== fac-2 (F-actin-capping protein subunit beta) in Neurospora crassa [Q7SCP4] ==

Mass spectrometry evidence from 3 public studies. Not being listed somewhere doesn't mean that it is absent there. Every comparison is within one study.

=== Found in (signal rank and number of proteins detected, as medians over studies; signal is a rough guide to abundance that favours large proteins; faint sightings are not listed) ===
cultured cells | rank 1100 of 3200 (2 studies, 780 to 1300)
conidia | rank 1300 of 3600 (1 study)
mycelium | rank 1500 of 3600 (1 study)